PLAT1 PLAT domain-containing protein 1, Arabidopsis thaliana

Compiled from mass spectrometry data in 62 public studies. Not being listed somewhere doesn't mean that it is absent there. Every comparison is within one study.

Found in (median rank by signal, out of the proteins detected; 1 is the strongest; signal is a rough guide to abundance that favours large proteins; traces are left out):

* leaf trichomes; rank 8 of 940 (1 study)
* root; rank 220 of 4800 (7 studies, 100 to 650)
* seed; rank 300 of 4600 (2 studies, 240 to 370)
* shoot; rank 360 of 4100 (6 studies, 210 to 1500)
* dry seed; rank 350 of 2800 (1 study)
* rosette; rank 540 of 3800 (3 studies, 340 to 1200)
* leaf epidermis (Arabidopsis thaliana with Fusarium graminearum); rank 560 of 3600 (1 study)
* seedling; rank 600 of 3500 (16 studies, middle half 370 to 980)
* leaf epidermis; rank 640 of 3700 (1 study)
* leaf; rank 560 of 2800 (11 studies, middle half 350 to 940)
* cultured cells; rank 640 of 3500 (3 studies, 340 to 680)
* whole plant; rank 850 of 4600 (5 studies, 420 to 1400)
* seedling (Arabidopsis thaliana with Actinacidiphila bryophytorum); rank 610 of 2400 (1 study)
* seedling (Arabidopsis thaliana with Actinacidiphila cocklensis); rank 630 of 2400 (1 study)
* cell suspension culture; rank 1200 of 4800 (1 study)
* mature pollen; rank 1200 of 3700 (1 study)

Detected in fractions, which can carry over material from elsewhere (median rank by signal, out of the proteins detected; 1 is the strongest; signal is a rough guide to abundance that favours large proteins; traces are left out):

* chloroplasts; rank 46 of 3700 (1 study)
* leaf, thylakoid BN-PAGE band 2; rank 82 of 440 (1 study)
* leaf, thylakoid BN-PAGE band 1; rank 93 of 460 (1 study)
* seedling-fungus co-culture, culture medium (Arabidopsis thaliana with Trichoderma harzianum); rank 110 of 560 (1 study)
* shoot, thylakoids; rank 250 of 2600 (1 study)
* seed, monosomes; rank 410 of 6300 (1 study)
* leaf, membranes; rank 320 of 2600 (1 study)
* leaf, Golgi apparatus; rank 180 of 730 (1 study)
* leaf, thylakoid membranes; rank 220 of 1100 (3 studies, 61 to 260)
* hypocotyl, cytosol; rank 560 of 2900 (1 study)
* seed, polysomes; rank 1400 of 5300 (1 study)

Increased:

* Cvi-0 vs Col-0, imbibed seeds, monosomal fraction [seeds of Arabidopsis thaliana accession Cvi-0 vs seeds of Arabidopsis thaliana accession Col-0]: 2.9× (n=3)
* Cvi-0 vs Col-0, imbibed seeds, polysomal fraction [seeds of Arabidopsis thaliana accession Cvi-0 vs seeds of Arabidopsis thaliana accession Col-0]: 3.2× (n=3)
* 150 mM NaCl for 2 days vs untreated, in Col-0 [seedlings of Arabidopsis thaliana Col-0]: 1.7× (n=3)
* var1-1 mutant vs wild type, under cold stress at 12 °C [whole Arabidopsis thaliana plants]: 1.8× (n=3)
* light-grown vs dark-grown [Arabidopsis thaliana cell suspension cultures]: 3.6× (n=4)

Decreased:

* phosphate vs phosphate-starved [Arabidopsis thaliana suspension cell cultures]: 1.8× (n=4)
* 48 h vs 26 h after imbibition [seeds of Arabidopsis thaliana Col-0]: 1.7× (n=3)
* nitrogen starvation vs control with nitrogen [Arabidopsis thaliana Col-0 plants]: 1.8× (n=4)
* nitrogen starvation vs control with nitrogen, in atg5 knockout [Arabidopsis thaliana plants]: 2.2× (n=4)
* nitrogen starvation vs control with nitrogen, in atg7 knockout [Arabidopsis thaliana plants]: 2× (n=4)

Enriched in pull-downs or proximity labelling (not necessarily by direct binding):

* GFP-FREE1 pull-down vs GFP alone [anti-GFP pull-downs from Arabidopsis thaliana seedlings]: quantified only in GFP-FREE1 (n=3)

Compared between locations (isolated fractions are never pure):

* purified trichomes vs trichome-depleted leaf [Arabidopsis thaliana]: 19× higher (n=4)